## DNA primase small subunit (Prim1), Mus musculus

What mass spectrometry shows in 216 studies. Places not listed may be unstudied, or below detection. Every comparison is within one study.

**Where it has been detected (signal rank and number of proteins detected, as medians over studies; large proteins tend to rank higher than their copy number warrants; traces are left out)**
- bone marrow; no. 1000 of 7600 (2 studies, 960 to 1000)
- MH22a cells; no. 1100 of 6300 (1 study)
- NSC-34 cells; no. 1100 of 6300 (1 study)
- lymph node T cells; no. 1300 of 7000 (1 study)
- Th2 cells; no. 1300 of 7200 (2 studies, 1200 to 1400)
- activated splenocytes; no. 1200 of 5000 (1 study)
- pluripotent stem cells; no. 1400 of 7000 (1 study)
- bone marrow pro/pre-B cells; no. 1100 of 4200 (1 study)
- B16-F10 cells; no. 1400 of 7400 (1 study)
- spermatocytes; no. 1400 of 7000 (1 study)
- Th17 cells; no. 1400 of 6000 (1 study)
- CGR8 cells; no. 1400 of 6000 (1 study)
- preCFU-E bone marrow progenitors; no. 1200 of 4400 (1 study)
- T-cell blasts; no. 1200 of 4100 (1 study)
- preMegE bone marrow progenitors; no. 1200 of 4200 (1 study)
- spermatogonia; no. 1500 of 5900 (2 studies, 960 to 2000)
- blood progenitor cells; no. 1800 of 8300 (1 study)
- N9 microglia; no. 1600 of 6300 (1 study)
- lung tumor; no. 1400 of 4400 (1 study)
- CD8+ T cells; no. 1700 of 6700 (11 studies, middle half 1500 to 2100)
- Pfa1 embryonic fibroblasts; no. 930 of 1900 (1 study)
- bone marrow inflammatory monocytes; no. 1800 of 6700 (1 study)
- LLC cells; no. 1700 of 5500 (1 study)
- GT1-7 cells; no. 1400 of 3700 (1 study)
- ML-1 cells; no. 1900 of 7000 (1 study)
- gastruloids; no. 1600 of 5000 (1 study)
- somites; no. 2000 of 7500 (1 study)
- colon (Mus musculus with Citrobacter rodentium); no. 1600 of 4700 (1 study)
- muscle stem cells; no. 1900 of 6900 (1 study)
- head; no. 1800 of 5800 (1 study)
- neural stem cells; no. 1800 of 6000 (2 studies, 1700 to 2000)
- retinal progenitor cells; no. 1600 of 4700 (1 study)
- neocortex; no. 1700 of 5100 (1 study)
- embryonic stem cells; no. 1700 of 5000 (24 studies, middle half 1400 to 2100)
- CLU177 cells; no. 1600 of 4100 (1 study)
- anterior presomitic mesoderm; no. 2100 of 7500 (1 study)
- posterior presomitic mesoderm; no. 2100 of 7400 (1 study)
- T cells; no. 1900 of 6100 (3 studies, 1700 to 2600)
- femur; no. 2000 of 6200 (1 study)
- CD4+ T cells; no. 2100 of 7100 (5 studies, 1600 to 4500)
- pancreatic epithelial cells; no. 1800 of 5400 (1 study)
- thymus; no. 2200 of 7800 (3 studies, 1000 to 2300)
- Ba/F3 cells; no. 1800 of 5300 (2 studies, 1600 to 2100)
- pelvis; no. 2000 of 6100 (1 study)
- C2C12 cells; no. 2200 of 7200 (1 study)
- embryo; no. 2000 of 5700 (1 study)
- MutuDC cells; no. 2100 of 6400 (1 study)
- cytotoxic T cells; no. 2100 of 6600 (5 studies, 2000 to 2500)
- forearm bone; no. 2100 of 6400 (1 study)
- spleen; no. 2400 of 8100 (7 studies, 1100 to 5600)
- neuroblastoma tumor; no. 2400 of 8200 (2 studies, 1800 to 3100)
- primary myoblasts; no. 2100 of 6000 (1 study)
- immortalized macrophages; no. 2000 of 4900 (1 study)
- Hoxb8-FL cells; no. 1400 of 2600 (1 study)
- B16 cells; no. 2200 of 5600 (1 study)
- testis; no. 2700 of 8900 (2 studies, 1700 to 3700)
- calvaria; no. 2000 of 4600 (1 study)
- LM3 cells; no. 2200 of 5800 (1 study)
- Hoxb8 progenitor cells; no. 2000 of 4800 (1 study)
- embryo head; no. 2500 of 7400 (1 study)
- J774A.1 cells; no. 2300 of 5900 (1 study)
- γδT17 cells; no. 2300 of 6100 (1 study)
- immortalized bone marrow-derived macrophages; no. 2200 of 5700 (2 studies, 1600 to 2900)
- AML cells; no. 2300 of 5600 (1 study)
- E0771 cells; no. 2300 of 6000 (1 study)
- bone marrow-derived macrophages; no. 2500 of 6400 (4 studies, 2000 to 4400)
- embryonic fibroblasts; no. 2400 of 6000 (18 studies, middle half 1800 to 2700)
- mini-oocytes; no. 2500 of 6000 (1 study)
- BMA3.1A7 cells; no. 2400 of 5500 (1 study)
- leukemia stem cells; no. 2500 of 6100 (2 studies, 2300 to 2700)
- NIH-3T3 cells; no. 2500 of 5800 (4 studies, 1800 to 2800)
- MPC3 cells; no. 1600 of 2500 (1 study)
- fetal liver HSPCs; no. 2000 of 3800 (1 study)
- small cell lung cancer cells; no. 2500 of 5700 (1 study)
- spinal cord neural stem cells; no. 2400 of 5400 (1 study)
- Pfa1 cells; no. 2100 of 4100 (1 study)
- pre-B cells; no. 1900 of 3000 (2 studies, 1800 to 1900)
- lineage-negative bone marrow cells; no. 2200 of 4000 (1 study)
- activated B cells; no. 3000 of 7800 (2 studies, 2400 to 3700)
- B cells; no. 2900 of 7000 (2 studies, 1500 to 4400)
- Neuro-2a cells; no. 3000 of 7200 (2 studies, 2100 to 4000)
- muscle satellite cells; no. 1900 of 2700 (1 study)
- intestinal organoids; no. 2700 of 5300 (2 studies, 2400 to 3000)
- bone marrow monocytes; no. 2400 of 4100 (1 study)
- fibroblasts; no. 2900 of 6400 (2 studies, 1700 to 4200)
- MEF cells; no. 2700 of 5100 (1 study)
- MIN6 cells; no. 2800 of 5600 (2 studies, 1500 to 4100)
- BV-2 cells; no. 3000 of 6200 (3 studies, 1800 to 3500)
- hematopoietic progenitor cells; no. 3100 of 6600 (1 study)
- IMG microglial cells; no. 3400 of 7700 (2 studies, 3300 to 3400)
- RAW264.7 cells; no. 2800 of 5300 (3 studies, 2700 to 3300)
- blastocyst; no. 2600 of 4300 (2 studies, 2500 to 2700)
- lung adenocarcinoma cells; no. 3000 of 5500 (1 study)
- AML12 cells; no. 2600 of 4100 (3 studies, 1800 to 2700)
- colon epithelial cells; no. 3200 of 6200 (2 studies, 2800 to 3600)
- mIMCD-3 cells; no. 2900 of 5100 (2 studies, 2400 to 3400)
- embryonic cerebral cortex; no. 3300 of 6200 (2 studies, 2600 to 3900)
- pancreatic cancer cells; no. 3500 of 7100 (1 study)
- large intestine; no. 3600 of 7300 (1 study)
- full-grown oocytes; no. 2800 of 4200 (1 study)
- spinal cord macrophages; no. 3900 of 8400 (1 study)
- activated CD4+ T cells; no. 3000 of 4800 (1 study)
- Hepa 1-6 cells; no. 3400 of 6100 (2 studies, 2900 to 4000)
- spinal cord stem cell cultures; no. 3100 of 4900 (1 study)
- cortical astrocytes; no. 3600 of 6500 (1 study)
- preosteoclasts; no. 3300 of 5600 (1 study)
- spleen B cells; no. 3500 of 5900 (2 studies, 3100 to 3800)
- colon; no. 4300 of 8700 (2 studies, 3500 to 5000)
- pancreatic cancer organoids; no. 3300 of 5100 (1 study)
- bEnd.3 cells; no. 3600 of 5300 (2 studies)
- hepatoma cells; no. 4700 of 8600 (1 study)
- ovary; no. 4700 of 7900 (1 study)
- stomach; no. 4600 of 7100 (1 study)
- round spermatids; no. 4600 of 7000 (1 study)
- primary neurons; no. 6300 of 9200 (1 study)

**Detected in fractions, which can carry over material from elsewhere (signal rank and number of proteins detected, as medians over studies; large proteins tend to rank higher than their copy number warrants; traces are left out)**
- embryonic fibroblasts, chromatin gradient fraction 4; no. 360 of 1900 (1 study)
- bone marrow, cytoplasm; no. 1300 of 7300 (1 study)
- embryonic stem cells, chromatin; no. 1300 of 5700 (2 studies, 1100 to 1500)
- C2C12 cells, cytoplasm; no. 1600 of 6900 (1 study)

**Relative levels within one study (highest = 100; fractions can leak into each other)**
- thymus 100, spleen 14
- BV-2 cells 100, microglia 1
- bone marrow 100, spleen 77, large intestine 22, stomach 16, down to lung 12

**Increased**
- LPS + IL-4 stimulation vs naive — primary B cells from mouse lymph nodes, activated in culture — 6.2-fold (n=3)
- activated vs naive — primary B cells from mouse lymph nodes — 3.4-fold (n=3)
- LPS and IL-4 (24 h) vs naive — CD19+ B cells sorted from lymph nodes of adult C57BL/6 mice — 2.5-fold (n=3)
- anti-CD40 (40 h) vs naive — B cells purified from lymph nodes of adult C57BL/6 mice — 1.9-fold (n=3)
- anti-CD40 + IL-4 (40 h) vs naive — B cells purified from lymph nodes of adult C57BL/6 mice — 5.2-fold (n=3)
- anti-IgM (40 h) vs naive — B cells purified from lymph nodes of adult C57BL/6 mice — 7.2-fold (n=3)
- anti-IgM + anti-CD40 (40 h) vs naive — B cells purified from lymph nodes of adult C57BL/6 mice — 7.8-fold (n=3); this study has 2 more such comparisons
- blastocyst vs full-grown oocyte — blastocysts from C57BL/6J female x PWK/PhJ male mice, cultured in vitro from 8-cell embryos vs full-grown oocytes of C57BL/6J female mice — quantified only in Blastocyst (n=2)
- T-cadherin siRNA vs control siRNA — C2C12 mouse myotubes — 1.7-fold (n=4)
- CD3/CD28 stimulation for 48 h vs not stimulated, Foxk1 knockout — CD8+ T cells from wild-type mice — 5.9-fold (n=4)
- wild-type C. rodentium-attached cells (6 dpi) vs uninfected — EpCAM+ colonic epithelial cells sorted from distal colon of C57BL/6 mice — 1.5-fold (n=3)
- CRM12 C. rodentium-attached cells (6 dpi) vs uninfected — EpCAM+ colonic epithelial cells sorted from distal colon of C57BL/6 mice — 1.5-fold (n=3)
- wild-type Citrobacter rodentium infection vs uninfected — intestinal epithelial cells isolated from the colon of mice — 1.3-fold (n=2)
- CDAHFD vs regular chow — liver of mice — 2.2-fold (n=6)
- 4F mini-oocytes (day 21) vs in vivo fully grown oocytes — oocyte-like cells (mini-oocytes) induced in culture from mouse embryonic stem cells vs fully grown oocytes collected from ovaries of mice — 1.9-fold (n=3)
- 24 h activation with anti-CD3/CD28 vs resting, young mice — naive CD4+ T cells purified from spleens of mice — quantified only in young activated (n=3)
- Pkp2 conditional knockout vs control — right ventricle of mice — 1.7-fold (n=5)
- spared nerve injury vs sham surgery, 14 days after — sciatic nerve of 4-week-old female mice — quantified only in female 4w SNI d14 (n=5)

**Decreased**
- trametinib plus nintedanib (7 days) vs untreated — secreted proteins in concentrated culture supernatant of mouse 9091 pancreatic cancer cells — 1.6-fold (n=3)
- Eif4a1 knockout vs wild type — splenic B cells from Cd23-cre mice activated for 24 h on CD40L-expressing feeder cells with IL-4 — 1.7-fold (n=3)
- Myc knockout vs control — splenic follicular B cells from mice, sorted and activated in culture with anti-IgM and IL-4 for 24 h — 1.5-fold (n=3)
- rapamycin vs no rapamycin, both with anti-IgM + anti-CD40 + IL-4 — primary B cells from mouse lymph nodes, activated in culture — 2.7-fold (n=3)
- MYCi361 vs untreated, both activated — primary B cells from mouse lymph nodes — 2.5-fold (n=3)
- TLR9 ligand added vs none, in Rock1 knockout B cells stimulated with anti-IgM and anti-CD40 — splenic CD23+ B cells from mice, purified and stimulated in vitro — 1.3-fold (n=4)
- midostaurin (100 nM, 24 h) vs untreated — subcellular fractions of mouse Ba/F3 cells expressing FLT3-ITD in the juxtamembrane domain — 1.6-fold (n=3)
- Compound 27 Elovl1 inhibitor (5 days) vs vehicle — cytoplasmic fraction of bone marrow cells from INR leukemic mice co-cultured with bone marrow endothelial cells — 1.8-fold (n=3)
- 24 h starvation vs untreated — cultured Kras-driven mouse cancer cells (PMXS vector control line) — 1.3-fold (n=3)
- C. rodentium-attached vs non-attached cells, wild-type infection at 6 dpi — EpCAM+ colonic epithelial cells sorted from distal colon of C57BL/6 mice — 1.7-fold (n=3)
- C. rodentium-attached vs non-attached cells, CRM12 infection at 6 dpi — EpCAM+ colonic epithelial cells sorted from distal colon of C57BL/6 mice — 1.5-fold (n=3)
- CYLD-deficient vs wild-type, day 3 of reprogramming — mouse embryonic fibroblasts and early iPSC colonies during reprogramming with Yamanaka factors — 1.8-fold (n=3)
- Ctu1 knockout vs control, both with 50 nM rapamycin — mouse EPP2 pancreatic cancer cells with doxycycline-induced Cas9 — 1.6-fold (n=5)
- Elp3 knockout vs control, both with 50 nM rapamycin — mouse EPP2 pancreatic cancer cells with doxycycline-induced Cas9 — 1.7-fold (n=5)
- 50 nM rapamycin (40 h) vs DMSO in Elp3 knockout cells — mouse EPP2 pancreatic cancer cells with doxycycline-induced Cas9 — 1.6-fold (n=5)
- day 4 neutrophils vs day 0 progenitors, control cells — neutrophils differentiated from mouse Hoxb8 cells for 4 days vs mouse Hoxb8 cell-derived progenitors, before differentiation — 5.1-fold (n=3)
- Pam3CSK4 priming then transfected Kdo2-lipid A vs untreated — immortalized bone-marrow-derived macrophages from mice — 1.9-fold (n=3)
- differentiated enterocyte-like state (Wnt inhibition with IWP-2) vs crypt-like state (Wnt stimulation with CHIR99021) — mini-gut organoids grown from mouse Lgr5+ intestinal stem cells in Matrigel — 3.7-fold (n=3)
- differentiated (Wnt inhibition, IWP-2) vs crypt-like (Wnt stimulation, CHIR99021) — mini-gut organoids grown in Matrigel from mouse Lgr5+ intestinal stem cells — 3.5-fold (n=3)
- Foxn1 overexpression vs GFP control, both in normoxia — cultured mouse keratinocytes co-cultured with dermal fibroblasts — 1.6-fold
- 4 weeks vs 1 week of age — liver of C57BL/6J mice — 3.8-fold (n=10)
- IgE and IL-4 vs untreated — cultured primary mouse mast cells — 1.8-fold (n=4)
- IgE, IL-4 and IL-33 vs untreated — cultured primary mouse mast cells — 1.9-fold (n=4)
- osmotic stress (sucrose 450 mosm/L, 24 h) vs control medium, both mock transfected — mouse embryonic fibroblast (MEF) cells — 1.6-fold (n=5)
- osmotic stress (sucrose 450 mosm/L, 24 h) vs control medium, both Bpgm knockdown — mouse embryonic fibroblast (MEF) cells — 1.7-fold (n=5)
- E15.5 vs E14 — neocortex lysate of CD-1 mice — 1.9-fold (n=3)
- IFN-γ and LPS (24 h) vs untreated — mouse RAW264.7 macrophage cell line — 2.3-fold (n=3, technical repeats)
- LPS vs untreated, in ROSA control knockout cells — RAW264.7-Dox-Cas9 mouse macrophage cells with Cas9 induced by doxycycline — 1.5-fold (n=3)
- zygotene vs leptotene spermatocytes — sorted male germ cells from mouse testis — 1.9-fold (n=3)
- early pachytene vs zygotene spermatocytes — sorted male germ cells from mouse testis — 2.3-fold (n=3)
- 4 weeks vs 1 week of age — spleen of C57BL/6J mice — 2.3-fold (n=10)
- 8 weeks vs 4 weeks of age — spleen of C57BL/6J mice — 1.9-fold (n=10)
- cold (5 °C) vs thermoneutral (30 °C), 3 weeks — subcutaneous white adipose tissue of male C57BL/6J mice — 1.8-fold (n=5)

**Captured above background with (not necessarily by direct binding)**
- 10 µM sterculic acid vs vehicle, no LPS — streptavidin pull-downs of biotin-tetrazine clicked proteins from mouse DC2.4 dendritic cells — 2.9-fold (n=3)
- 10 µM sterculic acid vs vehicle, both after 100 ng/mL LPS for 24 h — streptavidin pull-downs of biotin-tetrazine clicked proteins from mouse DC2.4 dendritic cells — 3-fold (n=3)
- Anxa1-Cre APEX2 pull-down vs Cre-negative control, Lrrk2 G2019S vehicle — streptavidin pull-downs of APEX2-biotinylated proteins from the striatum of adult mice with Anxa1-Cre-targeted dopamine axons — quantified only in G2019S vehicle (n=3)

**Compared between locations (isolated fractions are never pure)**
- nucleus vs cytosol — mouse neural stem cells — 1.9-fold lower (n=4)
- pDC vs cDC1 — Mus musculus — 2.6-fold lower (n=4)
- pDC vs cDC2 — Mus musculus — 3.4-fold lower (n=4)
- TIS vs parental cell lysate — Mus musculus T-cell blasts — 3.5-fold lower (n=3)
- exosomes vs parental cell lysate — Mus musculus T-cell blasts — 2.3-fold lower (n=3)
- CD8+ vs CD4+ T-cell blast lysate — Mus musculus T-cell blasts — 1.6-fold lower (n=3)
- thymus vs spleen — Mus musculus — 6.3-fold higher (n=3)